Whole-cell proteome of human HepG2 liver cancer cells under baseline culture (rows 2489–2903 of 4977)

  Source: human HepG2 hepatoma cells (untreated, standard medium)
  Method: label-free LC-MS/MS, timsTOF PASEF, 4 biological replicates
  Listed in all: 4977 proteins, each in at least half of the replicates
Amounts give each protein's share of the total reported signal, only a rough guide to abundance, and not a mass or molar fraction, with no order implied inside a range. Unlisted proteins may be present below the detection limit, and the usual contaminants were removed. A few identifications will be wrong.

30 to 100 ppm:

| gene | name |
| --- | --- |
| AAAS | Aladin |
| AARSD1 | Alanyl-tRNA editing protein Aarsd1 |
| AASS | Alpha-aminoadipic semialdehyde synthase, mitochondrial |
| ABCB1 | ATP-dependent translocase ABCB1 |
| ABCF3 | ATP-binding cassette sub-family F member 3 |
| ABLIM1 | Actin-binding LIM protein 1 |
| ACAD9 | Complex I assembly factor ACAD9, mitochondrial |
| ACSS1 | Acetyl-coenzyme A synthetase 2-like, mitochondrial |
| ACTBL2 | Beta-actin-like protein 2 |
| AFG3L2 | Mitochondrial inner membrane m-AAA protease component AFG3L2 |
| AGPS | Alkyldihydroxyacetonephosphate synthase, peroxisomal |
| AK6 | Adenylate kinase isoenzyme 6 |
| AKAP12 | A-kinase anchor protein 12 |
| ALG1 | Chitobiosyldiphosphodolichol beta-mannosyltransferase |
| ALG2 | Alpha-1,3/1,6-mannosyltransferase ALG2 |
| ALG5 | Dolichyl-phosphate beta-glucosyltransferase |
| ANKHD1 | Ankyrin repeat and KH domain-containing protein 1 |
| ANO6 | Anoctamin-6 |
| AP2A2 | AP-2 complex subunit alpha-2 |
| APIP | Methylthioribulose-1-phosphate dehydratase |
| AQR | RNA helicase aquarius |
| ARFIP2 | Arfaptin-2 |
| ARHGAP17 | Rho GTPase-activating protein 17 |
| ARID1A | AT-rich interactive domain-containing protein 1A |
| ARID4B | AT-rich interactive domain-containing protein 4B |
| ARL6IP4 | ADP-ribosylation factor-like protein 6-interacting protein 4 |
| ARL8B | ADP-ribosylation factor-like protein 8B |
| ARPP19 | cAMP-regulated phosphoprotein 19 |
| ASCC3 | Activating signal cointegrator 1 complex subunit 3 |
| ASDURF | ASNSD1 upstream open reading frame protein |
| ASH2L | Set1/Ash2 histone methyltransferase complex subunit ASH2 |
| ATAD1 | Outer mitochondrial transmembrane helix translocase |
| ATE1 | Arginyl-tRNA--protein transferase 1 |
| ATG3 | Ubiquitin-like-conjugating enzyme ATG3 |
| ATP6AP1 | V-type proton ATPase subunit S1 |
| ATP6V0A1 | V-type proton ATPase 116 kDa subunit a 1 |
| BACC1 | BPTF-associated chromatin complex component 1 |
| BAG4 | BAG family molecular chaperone regulator 4 |
| BAG5 | BAG family molecular chaperone regulator 5 |
| BCL2L1 | Bcl-2-like protein 1 |
| BDH1 | D-beta-hydroxybutyrate dehydrogenase, mitochondrial |
| BDP1 | Transcription factor TFIIIB component B'' homolog |
| BICD2 | Protein bicaudal D homolog 2 |
| BLTP1 | Bridge-like lipid transfer protein family member 1 |
| BOD1 | Biorientation of chromosomes in cell division protein 1 |
| BRK1 | Protein BRICK1 |
| C11orf98 | Uncharacterized protein C11orf98 |
| C12orf57 | Protein C10 |
| C1orf122 | Uncharacterized protein C1orf122 |
| C1orf50 | Uncharacterized protein C1orf50 |
| CA13 | Carbonic anhydrase 13 |
| CAB39 | Calcium-binding protein 39 |
| CAMSAP3 | Calmodulin-regulated spectrin-associated protein 3 |
| CAPG | Macrophage-capping protein |
| CCDC124 | Coiled-coil domain-containing protein 124 |
| CCDC134 | Coiled-coil domain-containing protein 134 |
| CCDC22 | Coiled-coil domain-containing protein 22 |
| CCDC25 | Coiled-coil domain-containing protein 25 |
| CCDC43 | Coiled-coil domain-containing protein 43 |
| CCDC50 | Coiled-coil domain-containing protein 50 |
| CCNB1 | G2/mitotic-specific cyclin-B1 |
| CDC37L1 | Hsp90 co-chaperone Cdc37-like 1 |
| CDK2 | Cyclin-dependent kinase 2 |
| CDK4 | Cyclin-dependent kinase 4 |
| CDKN2A | Cyclin-dependent kinase inhibitor 2A |
| CEBPZ | CCAAT/enhancer-binding protein zeta |
| CERS2 | Ceramide synthase 2 |
| CERT1 | Ceramide transfer protein |
| CETN2 | Centrin-2 |
| CHCHD1 | Small ribosomal subunit protein mS37 |
| CHMP3 | Charged multivesicular body protein 3 |
| CHST9 | Carbohydrate sulfotransferase 9 |
| CISD1 | CDGSH iron-sulfur domain-containing protein 1 |
| CISD2 | CDGSH iron-sulfur domain-containing protein 2 |
| CLASP1 | CLIP-associating protein 1 |
| CLPB | Mitochondrial disaggregase |
| CLPP | ATP-dependent Clp protease proteolytic subunit, mitochondrial |
| CMTR1 | Cap-specific mRNA (nucleoside-2'-O-)-methyltransferase 1 |
| CNOT3 | CCR4-NOT transcription complex subunit 3 |
| COG6 | Conserved oligomeric Golgi complex subunit 6 |
| COIL | Coilin |
| COMMD10 | COMM domain-containing protein 10 |
| COMMD8 | COMM domain-containing protein 8 |
| COMMD9 | COMM domain-containing protein 9 |
| COPG2 | Coatomer subunit gamma-2 |
| COPS7A | COP9 signalosome complex subunit 7a |
| CORO7 | Coronin-7 |
| COX20 | Cytochrome c oxidase assembly protein COX20, mitochondrial |
| CPE | Carboxypeptidase E |
| CPT2 | Carnitine O-palmitoyltransferase 2, mitochondrial |
| CSTF3 | Cleavage stimulation factor subunit 3 |
| CTH | Cystathionine gamma-lyase |
| CTNNA2 | Catenin alpha-2 |
| CUL2 | Cullin-2 |
| CYFIP1 | Cytoplasmic FMR1-interacting protein 1 |
| DARS2 | Aspartate--tRNA ligase, mitochondrial |
| DBR1 | Lariat debranching enzyme |
| DCTN4 | Dynactin subunit 4 |
| DDX10 | Probable ATP-dependent RNA helicase DDX10 |
| DDX24 | ATP-dependent RNA helicase DDX24 |
| DDX3Y | ATP-dependent RNA helicase DDX3Y |
| DDX49 | Probable ATP-dependent RNA helicase DDX49 |
| DDX54 | ATP-dependent RNA helicase DDX54 |
| DHRS4 | Dehydrogenase/reductase SDR family member 4 |
| DIDO1 | Death-inducer obliterator 1 |
| DKKL1 | Dickkopf-like protein 1 |
| DMD | Dystrophin |
| DOCK7 | Dedicator of cytokinesis protein 7 |
| DPM1 | Dolichol-phosphate mannosyltransferase subunit 1 |
| DR1 | Protein Dr1 |
| DRG2 | Developmentally-regulated GTP-binding protein 2 |
| DST | Dystonin |
| DUS3L | tRNA-dihydrouridine(47) synthase [NAD(P)(+)]-like |
| ECE1 | Endothelin-converting enzyme 1 |
| EDC3 | Enhancer of mRNA-decapping protein 3 |
| EMC2 | ER membrane protein complex subunit 2 |
| ENOSF1 | Mitochondrial enolase superfamily member 1 |
| ENTPD5 | Nucleoside diphosphate phosphatase ENTPD5 |
| EPB41L1 | Band 4.1-like protein 1 |
| EPHX2 | Bifunctional epoxide hydrolase 2 |
| ERLIN2 | Erlin-2 |
| ESYT2 | Extended synaptotagmin-2 |
| EXOSC10 | Exosome complex component 10 |
| FADS2 | Acyl-CoA 6-desaturase |
| FAM177A1 | Protein FAM177A1 |
| FCGRT | IgG receptor FcRn large subunit p51 |
| FGFR4 | Fibroblast growth factor receptor 4 |
| FKBP9 | Peptidyl-prolyl cis-trans isomerase FKBP9 |
| FLII | Protein flightless-1 homolog |
| FNDC3B | Fibronectin type III domain-containing protein 3B |
| FNTA | Protein farnesyltransferase/geranylgeranyltransferase type-1 subunit alpha |
| FRG1 | Protein FRG1 |
| GAS2 | Growth arrest-specific protein 2 |
| GATC | Glutamyl-tRNA(Gln) amidotransferase subunit C, mitochondrial |
| GATD1 | Glutamine amidotransferase-like class 1 domain-containing protein 1 |
| GBF1 | Golgi-specific brefeldin A-resistance guanine nucleotide exchange factor 1 |
| GEMIN6 | Gem-associated protein 6 |
| GGA2 | ADP-ribosylation factor-binding protein GGA2 |
| GINS1 | DNA replication complex GINS protein PSF1 |
| GIPC2 | PDZ domain-containing protein GIPC2 |
| GNA11 | Guanine nucleotide-binding protein subunit alpha-11 |
| GNAQ | Guanine nucleotide-binding protein G(q) subunit alpha |
| GOLGA1 | Golgin subfamily A member 1 |
| GOLGA4 | Golgin subfamily A member 4 |
| GOPC | Golgi-associated PDZ and coiled-coil motif-containing protein |
| GPC6 | Glypican-6 |
| GPN1 | GPN-loop GTPase 1 |
| GPX1 | Glutathione peroxidase 1 |
| GREB1 | Protein GREB1 |
| GSDME | Gasdermin-E |
| GSK3A | Glycogen synthase kinase-3 alpha |
| GSKIP | GSK3B-interacting protein |
| GTF3C5 | General transcription factor 3C polypeptide 5 |
| GUK1 | Guanylate kinase |
| HCCS | Holocytochrome c-type synthase |
| HDAC1 | Histone deacetylase 1 |
| HDDC2 | 5'-deoxynucleotidase HDDC2 |
| HDHD2 | Haloacid dehalogenase-like hydrolase domain-containing protein 2 |
| HEATR3 | HEAT repeat-containing protein 3 |
| HELLS | Lymphoid-specific helicase |
| HELZ2 | 3'-5' exoribonuclease HELZ2 |
| HGH1 | Protein HGH1 homolog |
| HINT3 | Adenosine 5'-monophosphoramidase HINT3 |
| HMGCL | Hydroxymethylglutaryl-CoA lyase, mitochondrial |
| HP1BP3 | Heterochromatin protein 1-binding protein 3 |
| HPCAL1 | Hippocalcin-like protein 1 |
| HSD17B2 | 17-beta-hydroxysteroid dehydrogenase type 2 |
| HSP90AB2P | Putative heat shock protein HSP 90-beta 2 |
| HSPA14 | Heat shock 70 kDa protein 14 |
| IAH1 | Isoamyl acetate-hydrolyzing esterase 1 homolog |
| IBA57 | Iron-sulfur cluster assembly factor IBA57, mitochondrial |
| IFT25 | Intraflagellar transport protein 25 homolog |
| IGSF1 | Immunoglobulin superfamily member 1 |
| IKBKG | NF-kappa-B essential modulator |
| IL6ST | Interleukin-6 receptor subunit beta |
| ILK | Scaffold protein ILK |
| INF2 | Inverted formin-2 |
| INPP1 | Inositol polyphosphate 1-phosphatase |
| IQCA1 | Dynein regulatory complex protein 11 |
| IRF2BP1 | Interferon regulatory factor 2-binding protein 1 |
| IRF3 | Interferon regulatory factor 3 |
| ITCH | E3 ubiquitin-protein ligase Itchy homolog |
| ITPKA | Inositol-trisphosphate 3-kinase A |
| ITPR2 | Inositol 1,4,5-trisphosphate-gated calcium channel ITPR2 |
| KANK1 | KN motif and ankyrin repeat domain-containing protein 1 |
| KGD4 | Alpha-ketoglutarate dehydrogenase component 4 |
| KIF11 | Kinesin-like protein KIF11 |
| KIFBP | KIF-binding protein |
| KLC1 | Kinesin light chain 1 |
| KTI12 | Protein KTI12 homolog |
| LAMC1 | Laminin subunit gamma-1 |
| LAMTOR2 | Ragulator complex protein LAMTOR2 |
| LARP4 | La-related protein 4 |
| LAS1L | Ribosomal biogenesis protein LAS1L |
| LDAH | Lipid droplet-associated hydrolase |
| LIN28B | Protein lin-28 homolog B |
| LLPH | Protein LLP homolog |
| LMF2 | Lipase maturation factor 2 |
| LMNB2 | Lamin-B2 |
| LPCAT1 | Lysophosphatidylcholine acyltransferase 1 |
| LRRC1 | Leucine-rich repeat-containing protein 1 |
| LSR | Lipolysis-stimulated lipoprotein receptor |
| LTV1 | Protein LTV1 homolog |
| MAD2L1 | Mitotic spindle assembly checkpoint protein MAD2A |
| MAGED1 | Melanoma-associated antigen D1 |
| MALT1 | Mucosa-associated lymphoid tissue lymphoma translocation protein 1 |
| MAN2A1 | Alpha-mannosidase 2 |
| MAP2K3 | Dual specificity mitogen-activated protein kinase kinase 3 |
| MBNL3 | Muscleblind-like protein 3 |
| MCAM | Cell surface glycoprotein MUC18 |
| MCAT | Malonyl-CoA-acyl carrier protein transacylase, mitochondrial |
| MCCC1 | Methylcrotonoyl-CoA carboxylase subunit alpha, mitochondrial |
| MCM3AP | Germinal-center associated nuclear protein |
| MDN1 | Midasin |
| MED16 | Mediator of RNA polymerase II transcription subunit 16 |
| METTL3 | N(6)-adenosine-methyltransferase catalytic subunit METTL3 |
| MIEN1 | Migration and invasion enhancer 1 |
| MIPEP | Mitochondrial intermediate peptidase |
| MIX23 | Protein MIX23 |
| MLST8 | Target of rapamycin complex subunit LST8 |
| MMAB | Corrinoid adenosyltransferase MMAB |
| MME | Neprilysin |
| MNAT1 | CDK-activating kinase assembly factor MAT1 |
| MORF4L1 | Mortality factor 4-like protein 1 |
| MPZL1 | Myelin protein zero-like protein 1 |
| MRPL14 | Large ribosomal subunit protein uL14m |
| MRPL16 | Large ribosomal subunit protein uL16m |
| MRPL28 | Large ribosomal subunit protein bL28m |
| MRPL41 | Large ribosomal subunit protein mL41 |
| MRPL51 | Large ribosomal subunit protein mL51 |
| MRPL55 | Large ribosomal subunit protein mL55 |
| MRPL57 | Large ribosomal subunit protein mL63 |
| MRPS18A | Large ribosomal subunit protein mL66 |
| MRPS18C | Small ribosomal subunit protein bS18m |
| MRPS24 | Small ribosomal subunit protein uS3m |
| MTERF3 | Transcription termination factor 3, mitochondrial |
| MTX2 | Metaxin-2 |
| NAGK | N-acetyl-D-glucosamine kinase |
| NCBP3 | Nuclear cap-binding protein subunit 3 |
| NDUFA7 | NADH dehydrogenase [ubiquinone] 1 alpha subcomplex subunit 7 |
| NDUFA8 | NADH dehydrogenase [ubiquinone] 1 alpha subcomplex subunit 8 |
| NDUFAF7 | Protein arginine methyltransferase NDUFAF7, mitochondrial |
| NDUFB8 | NADH dehydrogenase [ubiquinone] 1 beta subcomplex subunit 8, mitochondrial |
| NEDD4 | E3 ubiquitin-protein ligase NEDD4 |
| NEK9 | Serine/threonine-protein kinase Nek9 |
| NELFB | Negative elongation factor B |
| NENF | Neudesin |
| NIT1 | Deaminated glutathione amidase |
| NOL11 | Nucleolar protein 11 |
| NOL6 | Nucleolar protein 6 |
| NSUN4 | 5-cytosine rRNA methyltransferase NSUN4 |
| NSUN5 | 28S rRNA (cytosine-C(5))-methyltransferase |
| NT5C3B | 7-methylguanosine phosphate-specific 5'-nucleotidase |
| NTPCR | Cancer-related nucleoside-triphosphatase |
| NUMA1 | Nuclear mitotic apparatus protein 1 |
| NUP107 | Nuclear pore complex protein Nup107 |
| OXLD1 | Oxidoreductase-like domain-containing protein 1 |
| P3H3 | Prolyl 3-hydroxylase 3 |
| PALM2AKAP2 | PALM2-AKAP2 fusion protein |
| PALMD | Palmdelphin |
| PARD3 | Partitioning defective 3 homolog |
| PARD6B | Partitioning defective 6 homolog beta |
| PARVA | Alpha-parvin |
| PAXX | Protein PAXX |
| PCID2 | PCI domain-containing protein 2 |
| PCNP | PEST proteolytic signal-containing nuclear protein |
| PDCD2L | Programmed cell death protein 2-like |
| PDCD4 | Programmed cell death protein 4 |
| PDF | Peptide deformylase, mitochondrial |
| PDLIM2 | PDZ and LIM domain protein 2 |
| PDXP | Chronophin |
| PIGS | GPI-anchor transamidase component PIGS |
| PIN4 | Peptidyl-prolyl cis-trans isomerase NIMA-interacting 4 |
| PIP4K2A | Phosphatidylinositol 5-phosphate 4-kinase type-2 alpha |
| PLAA | Phospholipase A-2-activating protein |
| PLPBP | Pyridoxal phosphate homeostasis protein |
| PML | Protein PML |
| POLR1A | DNA-directed RNA polymerase I subunit RPA1 |
| POLR1D | DNA-directed RNA polymerases I and III subunit RPAC2 |
| POLRMT | DNA-directed RNA polymerase, mitochondrial |
| PPIH | Peptidyl-prolyl cis-trans isomerase H |
| PPM1B | Protein phosphatase 1B |
| PPP1R11 | E3 ubiquitin-protein ligase PPP1R11 |
| PPP2R5E | Serine/threonine-protein phosphatase 2A 56 kDa regulatory subunit epsilon isoform |
| PPP4R1 | Serine/threonine-protein phosphatase 4 regulatory subunit 1 |
| PPP6R1 | Serine/threonine-protein phosphatase 6 regulatory subunit 1 |
| PPWD1 | Peptidylprolyl isomerase domain and WD repeat-containing protein 1 |
| PRCC | Proline-rich protein PRCC |
| PRPF3 | U4/U6 small nuclear ribonucleoprotein Prp3 |
| PSMB8 | Proteasome subunit beta type-8 |
| PSMG3 | Proteasome assembly chaperone 3 |
| PTAR1 | Protein prenyltransferase alpha subunit repeat-containing protein 1 |
| PTK2 | Focal adhesion kinase 1 |
| PTPN12 | Tyrosine-protein phosphatase non-receptor type 12 |
| PUM1 | Pumilio homolog 1 |
| Q6ZSR9 | Uncharacterized protein FLJ45252 |
| QTRT2 | Queuine tRNA-ribosyltransferase accessory subunit 2 |
| RAB2B | Ras-related protein Rab-2B |
| RAB3GAP2 | Rab3 GTPase-activating protein non-catalytic subunit |
| RAB4A | Ras-related protein Rab-4A |
| RAB5B | Ras-related protein Rab-5B |
| RAB8A | Ras-related protein Rab-8A |
| RABEP1 | Rab GTPase-binding effector protein 1 |
| RABGGTA | Geranylgeranyl transferase type-2 subunit alpha |
| RABL6 | Rab-like protein 6 |
| RANBP9 | Ran-binding protein 9 |
| RAP1A | Ras-related protein Rap-1A |
| RAP2B | Ras-related protein Rap-2b |
| RBM19 | Probable RNA-binding protein 19 |
| RBM22 | Pre-mRNA-splicing factor RBM22 |
| RBM26 | RNA-binding protein 26 |
| RBM27 | RNA-binding protein 27 |
| RBX1 | E3 ubiquitin-protein ligase RBX1 |
| RCOR1 | REST corepressor 1 |
| RDH13 | Retinol dehydrogenase 13 |
| RELCH | RAB11-binding protein RELCH |
| RER1 | Protein RER1 |
| RETSAT | All-trans-retinol 13,14-reductase |
| RFC1 | Replication factor C subunit 1 |
| RIC8A | Chaperone Ric-8A |
| RMDN3 | Regulator of microtubule dynamics protein 3 |
| RNASEH2A | Ribonuclease H2 subunit A |
| RNF40 | E3 ubiquitin-protein ligase BRE1B |
| RNF7 | RING-box protein 2 |
| RPAP3 | RNA polymerase II-associated protein 3 |
| RPUSD2 | Pseudouridylate synthase RPUSD2 |
| RRP7A | Ribosomal RNA-processing protein 7 homolog A |
| RTF1 | RNA polymerase-associated protein RTF1 homolog |
| RWDD1 | RWD domain-containing protein 1 |
| SAG | S-arrestin |
| SCAF8 | SR-related and CTD-associated factor 8 |
| SCLY | Selenocysteine lyase |
| SCYL1 | N-terminal kinase-like protein |
| SEC24B | Protein transport protein Sec24B |
| SEC61A1 | Protein transport protein Sec61 subunit alpha isoform 1 |
| SEPHS2 | Selenide, water dikinase 2 |
| SERPINF1 | Pigment epithelium-derived factor |
| SHMT1 | Serine hydroxymethyltransferase, cytosolic |
| SLC39A4 | Zinc transporter ZIP4 |
| SLC5A6 | Sodium-dependent multivitamin transporter |
| SLMAP | Sarcolemmal membrane-associated protein |
| SMARCAD1 | SWI/SNF-related matrix-associated actin-dependent regulator of chromatin subfamily A containing DEAD/H box 1 |
| SMCHD1 | Structural maintenance of chromosomes flexible hinge domain-containing protein 1 |
| SMPD4 | Sphingomyelin phosphodiesterase 4 |
| SNTA1 | Alpha-1-syntrophin |
| SORL1 | Sortilin-related receptor |
| SPC24 | Kinetochore protein Spc24 |
| SPTLC2 | Serine palmitoyltransferase 2 |
| SRRM1 | Serine/arginine repetitive matrix protein 1 |
| SRSF4 | Serine/arginine-rich splicing factor 4 |
| SSU72 | RNA polymerase II subunit A C-terminal domain phosphatase SSU72 |
| ST6GAL1 | Beta-galactoside alpha-2,6-sialyltransferase 1 |
| STIM1 | Stromal interaction molecule 1 |
| STRN4 | Striatin-4 |
| STX18 | Syntaxin-18 |
| SUGP1 | SURP and G-patch domain-containing protein 1 |
| SUOX | Sulfite oxidase, mitochondrial |
| SUPV3L1 | ATP-dependent RNA helicase SUPV3L1, mitochondrial |
| SYNJ2BP | Synaptojanin-2-binding protein |
| SYVN1 | E3 ubiquitin-protein ligase synoviolin |
| TAPBP | Tapasin |
| TBC1D9B | TBC1 domain family member 9B |
| TBCD | Tubulin-specific chaperone D |
| TCAF1 | TRPM8 channel-associated factor 1 |
| TCIRG1 | V-type proton ATPase 116 kDa subunit a 3 |
| TES | Testin |
| TFAM | Transcription factor A, mitochondrial |
| TGFBR3 | Transforming growth factor beta receptor type 3 |
| THEM6 | Protein THEM6 |
| THOC1 | THO complex subunit 1 |
| THYN1 | Thymocyte nuclear protein 1 |
| TIMM23 | Mitochondrial import inner membrane translocase subunit Tim23 |
| TLN2 | Talin-2 |
| TM9SF1 | Transmembrane 9 superfamily member 1 |
| TM9SF2 | Transmembrane 9 superfamily member 2 |
| TMA16 | Translation machinery-associated protein 16 |
| TMED5 | Transmembrane emp24 domain-containing protein 5 |
| TOM1L1 | TOM1-like protein 1 |
| TOP1MT | DNA topoisomerase I, mitochondrial |
| TRIM33 | E3 ubiquitin-protein ligase TRIM33 |
| TSG101 | Tumor susceptibility gene 101 protein |
| TTC9C | Tetratricopeptide repeat protein 9C |
| TUBB2A | Tubulin beta-2A chain |
| TXNRD2 | Thioredoxin reductase 2, mitochondrial |
| UAP1L1 | UDP-N-acetylhexosamine pyrophosphorylase-like protein 1 |
| UBE4B | Ubiquitin conjugation factor E4 B |
| UBL7 | Ubiquitin-like protein 7 |
| UBR4 | E3 ubiquitin-protein ligase UBR4 |
| UGT2B7 | UDP-glucuronosyltransferase 2B7 |
| UHRF1 | E3 ubiquitin-protein ligase UHRF1 |
| UNC119B | Protein unc-119 homolog B |
| UNG | Uracil-DNA glycosylase |
| USP11 | Ubiquitin carboxyl-terminal hydrolase 11 |
| USP15 | Ubiquitin carboxyl-terminal hydrolase 15 |
| USP24 | Ubiquitin carboxyl-terminal hydrolase 24 |
| USP47 | Ubiquitin carboxyl-terminal hydrolase 47 |
| UTP4 | U3 small nucleolar RNA-associated protein 4 homolog |
| VASN | Vasorin |
| VPS13C | Intermembrane lipid transfer protein VPS13C |
| VPS13D | Intermembrane lipid transfer protein VPS13D |
| VTI1B | Vesicle transport through interaction with t-SNAREs homolog 1B |
| WDR26 | WD repeat-containing protein 26 |
| WDR46 | WD repeat-containing protein 46 |
| WDR55 | WD repeat-containing protein 55 |
| WDR6 | tRNA (34-2'-O)-methyltransferase regulator WDR6 |
| YIPF3 | Protein YIPF3 |
| YME1L1 | ATP-dependent zinc metalloprotease YME1L1 |
| YTHDC1 | YTH domain-containing protein 1 |
| YTHDF2 | YTH domain-containing family protein 2 |
| ZC3HAV1L | Zinc finger CCCH-type antiviral protein 1-like |
| ZC3HC1 | Zinc finger C3HC-type protein 1 |
| ZGPAT | Zinc finger CCCH-type with G patch domain-containing protein |
| ZNF512B | Zinc finger protein 512B |
| ZNF622 | Cytoplasmic 60S subunit biogenesis factor ZNF622 |
| ZNF830 | Zinc finger protein 830 |